**Myosin-11 (MYH11) in Homo sapiens (entries 1 to 228 of 457)**

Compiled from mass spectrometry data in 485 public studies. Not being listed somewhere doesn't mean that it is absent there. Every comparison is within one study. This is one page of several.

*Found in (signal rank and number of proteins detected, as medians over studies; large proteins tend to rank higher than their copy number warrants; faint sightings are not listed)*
  iris: rank 1 of 2800 (1 study)
  tumor: rank 3 of 6200 (1 study)
  colon submucosa/wall: rank 3 of 3000 (1 study)
  coronary artery: rank 2 of 880 (1 study)
  uterosacral ligament: rank 3 of 870 (1 study)
  nasal mucosa: rank 6 of 2400 (2 studies)
  synovial membrane: rank 11 of 7000 (1 study)
  umbilical artery: rank 4 of 500 (1 study)
  colon mucosa: rank 12 of 3700 (4 studies, 5 to 28)
  thoracic aorta: rank 17 of 6800 (1 study)
  infrarenal aorta: rank 10 of 2300 (1 study)
  testis: rank 13 of 3900 (2 studies, 2 to 24)
  temporal artery: rank 15 of 4200 (1 study)
  urinary bladder: rank 14 of 3100 (2 studies, 12 to 17)
  appendix: rank 12 of 2000 (1 study)
  prostate: rank 14 of 2500 (5 studies, 3 to 1400)
  ileum: rank 20 of 3500 (1 study)
  spleen: rank 20 of 3200 (1 study)
  lung fibroblasts on scaffold: rank 7 of 390 (1 study)
  occipital artery: rank 23 of 4200 (1 study)
  femoral artery: rank 22 of 3600 (1 study)
  paraganglioma: rank 24 of 3500 (1 study)
  pancreatic neuroendocrine neoplasm: rank 51 of 7000 (1 study)
  kidney tubulointerstitium: rank 51 of 6800 (1 study)
  left atrium: rank 45 of 5300 (1 study)
  adrenal medulla: rank 34 of 2400 (1 study)
  right atrium: rank 54 of 5200 (2 studies, 18 to 90)
  left atrial appendage: rank 35 of 2200 (1 study)
  retinal pigment epithelium: rank 66 of 7100 (1 study)
  Burkitt lymphoma tumor: rank 55 of 4900 (1 study)
  colon: rank 53 of 4300 (9 studies, middle half 26 to 73)
  kidney cortex: rank 65 of 6200 (1 study)
  dermis: rank 41 of 2300 (3 studies, 6 to 140)
  carotid atherosclerotic plaque: rank 51 of 3000 (2 studies, 10 to 92)
  RC-K8 cells: rank 84 of 7800 (1 study)
  mitral valve: rank 42 of 1900 (2 studies, 35 to 48)
  placental villi: rank 59 of 3200 (1 study)
  placental villi (Homo sapiens with Zika virus): rank 60 of 3200 (1 study)
  medulla-derived Silk-Ovarioids: rank 26 of 580 (1 study)
  olfactory mucosa: rank 65 of 3300 (1 study)
  ascending colon: rank 59 of 2300 (1 study)
  cortex-derived Silk-Ovarioids: rank 30 of 580 (1 study)
  chorionic villi: rank 56 of 1500 (1 study)
  fibroblasts (Homo sapiens with Murine respirovirus): rank 120 of 7300 (1 study)
  skin: rank 81 of 2900 (11 studies, middle half 44 to 260)
  lymph node perfusate: rank 61 of 1500 (1 study)
  pancreatic tumor stroma: rank 70 of 1900 (1 study)
  proximal colon: rank 63 of 1600 (1 study)
  breast lobules: rank 50 of 900 (1 study)
  esophagus: rank 110 of 4600 (4 studies, 21 to 610)
  pancreatic tumor: rank 120 of 5100 (4 studies, 100 to 180)
  intracranial artery: rank 36 of 420 (1 study)
  colorectal tumor: rank 110 of 4000 (5 studies, 10 to 270)
  lung tumor: rank 120 of 4700 (5 studies, 79 to 680)
  distal colon: rank 72 of 1600 (1 study)
  seminal vesicle: rank 78 of 1800 (1 study)
  decidua: rank 84 of 1900 (1 study)
  sural nerve: rank 59 of 920 (1 study)
  head and neck squamous cell carcinoma tumor: rank 190 of 9200 (1 study)
  oral squamous cell carcinoma: rank 140 of 4600 (1 study)
  pancreatic stroma: rank 93 of 2000 (1 study)
  gastric tumor stroma: rank 82 of 1500 (1 study)
  metastatic tumor: rank 95 of 2100 (1 study)
  terminal ileum: rank 82 of 1500 (1 study)
  inner foreskin: rank 54 of 580 (1 study)
  transplanted colon organoids: rank 160 of 4700 (1 study)
  outer foreskin: rank 59 of 600 (1 study)
  lung: rank 130 of 2900 (12 studies, middle half 50 to 220)
  fibroblastic foci: rank 110 of 2000 (2 studies, 9 to 210)
  mural thrombus: rank 110 of 1700 (1 study)
  meninges: rank 140 of 2800 (2 studies, 14 to 260)
  adrenal gland: rank 210 of 6300 (3 studies, 98 to 370)
  AGS cells: rank 190 of 5300 (3 studies, 180 to 820)
  cerebral arteries: rank 55 of 430 (1 study)
  intestine: rank 130 of 2400 (2 studies, 50 to 210)
  arterial media: rank 71 of 670 (1 study)
  breast: rank 130 of 2300 (6 studies, 17 to 740)
  visceral adipose tissue: rank 140 of 2400 (2 studies, 7 to 270)
  iPSC-derived retinal pigment epithelium: rank 250 of 7600 (1 study)
  iPSC-derived macrophages: rank 230 of 5300 (3 studies, 210 to 1700)
  HFFF-TERT fibroblasts (Homo sapiens with Human betaherpesvirus 5): rank 260 of 7000 (2 studies, 100 to 430)
  meningioma: rank 110 of 1100 (1 study)
  mammary gland: rank 110 of 950 (1 study)
  epithelium overlying fibroblastic foci: rank 180 of 2500 (1 study)
  SEM cells: rank 350 of 8100 (1 study)
  lymph: rank 62 of 250 (1 study)
  PANC-1 cells: rank 360 of 6600 (5 studies, 180 to 1200)
  MRC-5 cells: rank 370 of 5900 (1 study)
  duodenum: rank 180 of 1300 (2 studies, 150 to 200)
  mature scar: rank 190 of 1400 (1 study)
  ovarian carcinoma: rank 340 of 4400 (1 study)
  anus: rank 260 of 2600 (1 study)
  endometrium: rank 330 of 4000 (1 study)
  colorectal adenoma: rank 390 of 5200 (2 studies, 260 to 520)
  metastatic pancreatic ductal adenocarcinoma tumor: rank 460 of 7000 (1 study)
  thyroid gland: rank 380 of 4100 (2 studies, 110 to 640)
  alveoli: rank 230 of 1400 (1 study)
  HFFF-TERT fibroblasts (Homo sapiens with Vaccinia virus): rank 510 of 6900 (2 studies, 280 to 740)
  HFFF-TERT fibroblasts (Homo sapiens with human cytomegalovirus): rank 470 of 5800 (1 study)
  exocrine pancreas parenchyma: rank 300 of 2500 (1 study)
  right atrial appendage: rank 390 of 3900 (1 study)
  vertebra: rank 470 of 5700 (1 study)
  bone marrow mesenchymal stromal cells: rank 430 of 4800 (2 studies, 100 to 770)
  fibroblasts (Homo sapiens with human cytomegalovirus): rank 520 of 6600 (1 study)
  macrophages: rank 410 of 3900 (1 study)
  MRC-5 cells (Homo sapiens with Simian adenovirus Y25 with Severe acute respiratory syndrome coronavirus 2): rank 510 of 5900 (1 study)
  muscle-tendon tissue: rank 370 of 3000 (1 study)
  fibroblasts: rank 570 of 7000 (2 studies, 120 to 1000)
  prefrontal cortex: rank 620 of 8500 (1 study)
  kidney: rank 380 of 3000 (7 studies, 23 to 600)
  pancreatic tumor epithelium: rank 390 of 3200 (1 study)
  heart left ventricle: rank 400 of 3100 (5 studies, 160 to 1500)
  HFFF-TERT fibroblasts: rank 600 of 6900 (2 studies, 330 to 870)
  vertebra bone marrow: rank 530 of 5400 (1 study)
  iPSC-derived cardioids: rank 490 of 4600 (1 study)
  iPSC-derived cardiomyocytes: rank 580 of 6200 (5 studies, 350 to 2100)
  liver metastasis: rank 620 of 7000 (1 study)
  honeycomb cyst airway: rank 450 of 3500 (1 study)
  left ventricle: rank 540 of 5000 (5 studies, 180 to 1000)
  pelvis: rank 570 of 5400 (1 study)
  carotid artery: rank 270 of 1200 (2 studies, 47 to 500)
  pelvis bone marrow: rank 580 of 5500 (1 study)
  premotor cortex: rank 480 of 3700 (1 study)
  abdominal aorta: rank 200 of 600 (1 study)
  lung adenocarcinoma cells: rank 690 of 7100 (2 studies, 390 to 990)
  jejunal mucosa: rank 700 of 6400 (1 study)
  SiHa cells: rank 330 of 1400 (1 study)
  OCI cells: rank 480 of 2900 (1 study)
  renal proximal tubular epithelial cells: rank 780 of 7500 (1 study)
  trigeminal ganglion: rank 430 of 2300 (1 study)
  renal proximal tubular epithelial cells (Homo sapiens with BK polyomavirus): rank 810 of 7500 (1 study)
  thyroid: rank 420 of 1900 (3 studies, 51 to 740)
  ovary: rank 580 of 3600 (2 studies, 200 to 970)
  hepatic stellate cells: rank 780 of 6400 (1 study)
  cardiac fibroblasts: rank 620 of 3900 (1 study)
  interventricular septum: rank 720 of 5400 (1 study)
  coronary artery smooth muscle cells: rank 630 of 3600 (2 studies, 380 to 880)
  thrombus: rank 510 of 2300 (1 study)
  urothelial cells: rank 940 of 7500 (1 study)
  cancer-associated fibroblasts: rank 870 of 6400 (1 study)
  urothelial cells (Homo sapiens with BK polyomavirus): rank 960 of 7500 (1 study)
  myocardium: rank 590 of 2800 (1 study)
  bile: rank 510 of 2000 (2 studies, 460 to 570)
  cerebral cortex: rank 850 of 5600 (3 studies, 330 to 4200)
  craniopharyngioma: rank 680 of 3600 (1 study)
  C-33 A cells: rank 430 of 1400 (1 study)
  white matter: rank 750 of 4000 (2 studies, 640 to 860)
  pheochromocytoma cells: rank 710 of 3600 (1 study)
  dorsolateral prefrontal cortex: rank 640 of 2800 (1 study)
  tubulointerstitium: rank 440 of 1300 (1 study)
  ileal surface epithelium: rank 400 of 1100 (1 study)
  brain capillary: rank 250 of 390 (1 study)
  skeletal muscle: rank 600 of 2300 (14 studies, middle half 320 to 860)
  peripheral nerve: rank 270 of 450 (1 study)
  cholangiocytes: rank 1100 of 7500 (1 study)
  frontal cortex: rank 760 of 3300 (3 studies, 600 to 880)
  bronchoalveolar lavage fluid (Homo sapiens with Severe acute respiratory syndrome coronavirus 2): rank 360 of 720 (1 study)
  MO3.13 cells: rank 480 of 1300 (2 studies, 260 to 710)
  iPSC-derived neural stem cells (Homo sapiens with Zika virus): rank 520 of 1500 (1 study)
  cardiac organoids: rank 980 of 5200 (2 studies, 960 to 1000)
  skull: rank 900 of 4200 (2 studies, 370 to 1400)
  colon goblet cells: rank 1100 of 6800 (1 study)
  DKFZ-BT66 cells: rank 1100 of 5700 (1 study)
  gastric tumor tissue immune cells: rank 570 of 1600 (1 study)
  follicular fluid: rank 440 of 980 (1 study)
  temporal lobe: rank 870 of 3800 (1 study)
  iPSC-derived neural stem cells: rank 560 of 1500 (1 study)
  hCMEC/D3 cells: rank 1100 of 5500 (2 studies, 540 to 1600)
  outer annulus fibrosus: rank 560 of 1500 (1 study)
  iPSC-derived neural stem cells (Homo sapiens with Dengue virus): rank 560 of 1500 (1 study)
  aortic valve: rank 920 of 3800 (1 study)
  left ventricle myocardium: rank 790 of 2800 (1 study)
  breast tumor: rank 870 of 3200 (7 studies, 89 to 3800)
  skull bone marrow: rank 1000 of 4300 (1 study)
  colorectal cancer organoid cells: rank 840 of 3000 (1 study)
  stem cell-derived cardiomyocyte aggregates: rank 970 of 4000 (1 study)
  heart: rank 910 of 3500 (4 studies, 270 to 1600)
  melanoma: rank 1300 of 7300 (3 studies, 96 to 2500)
  perirhinal cortex: rank 1100 of 4900 (1 study)
  EGI-1 cells: rank 1200 of 5800 (1 study)
  gastric tumor tissue: rank 610 of 1500 (1 study)
  liver: rank 1100 of 4800 (18 studies, middle half 400 to 1600)
  pancreas: rank 820 of 2600 (4 studies, 300 to 1400)
  parietal cortex: rank 990 of 3700 (1 study)
  tonsil: rank 980 of 3600 (2 studies, 360 to 1600)
  bile duct: rank 880 of 2800 (2 studies, 200 to 1600)
  SH-SY5Y cells: rank 1500 of 7500 (5 studies, 860 to 3500)
  dermal fibroblasts: rank 1300 of 5800 (6 studies, 270 to 2600)
  A549 cells: rank 1500 of 7200 (9 studies, middle half 980 to 3800)
  cerebellum: rank 1000 of 3500 (2 studies, 990 to 1100)
  HCC827 cells: rank 540 of 960 (1 study)
  glomeruli: rank 1100 of 3800 (2 studies, 880 to 1300)
  colon organoids: rank 1600 of 7500 (1 study)
  hippocampus: rank 1200 of 4200 (3 studies, 740 to 1400)
  BE(2)-C cells: rank 1600 of 7400 (1 study)
  MCF10A cells: rank 1600 of 7200 (3 studies, 1200 to 4100)
  small airway: rank 960 of 2600 (1 study)
  tumor interstitial fluid: rank 900 of 2200 (1 study)
  soleus muscle: rank 1300 of 4700 (2 studies, 720 to 1900)
  lung alveoli: rank 780 of 1700 (1 study)
  melanoma tumor: rank 990 of 2700 (1 study)
  DKFZ-BT40 cells: rank 1500 of 5600 (1 study)
  iPSC-derived astrocytes: rank 1600 of 6900 (3 studies, 190 to 1900)
  CA1 region of hippocampus: rank 1500 of 5300 (1 study)
  skin tumor: rank 1600 of 6500 (1 study)
  BT-474 cells: rank 1500 of 5400 (2 studies, 160 to 2900)
  MCF7-TR cells: rank 1200 of 3100 (1 study)
  3D bone model: rank 1200 of 3300 (1 study)
  retina: rank 1300 of 4100 (2 studies, 580 to 2100)
  lymph node: rank 970 of 2000 (1 study)
  pleura: rank 1600 of 5500 (1 study)
  NCI-H1650 cells: rank 1300 of 3300 (1 study)
  olfactory bulb: rank 1200 of 3000 (2 studies, 1100 to 1400)
  rectal cancer: rank 1400 of 4000 (1 study)
  Huh1 cells: rank 1700 of 5900 (2 studies, 1100 to 2400)
  kidney tubules: rank 1600 of 5000 (1 study)
  glioblastoma: rank 2100 of 8300 (2 studies, 51 to 4100)
  iPSC-derived astrocytes (Homo sapiens with JC polyomavirus): rank 2000 of 7600 (1 study)
  astrocytes (Homo sapiens with Severe acute respiratory syndrome coronavirus 2): rank 1800 of 5600 (1 study)
  B cells: rank 1600 of 4900 (2 studies, 1600 to 1700)
  brainstem: rank 1500 of 4000 (1 study)
  LX-2 cells: rank 2100 of 7300 (2 studies, 1300 to 2900)
  subcutaneous adipose tissue: rank 1600 of 3900 (3 studies, 580 to 1800)
  HK-2 cells: rank 1700 of 4600 (2 studies, 1500 to 1900)
  NCI-H2030 cells: rank 2000 of 6200 (1 study)
  astrocytes (Homo sapiens with Human immunodeficiency virus 1 with Severe acute respiratory syndrome coronavirus 2): rank 1900 of 5600 (1 study)
  surgical drain fluid: rank 1100 of 1700 (1 study)
  synovial fibroblasts: rank 1200 of 2200 (1 study)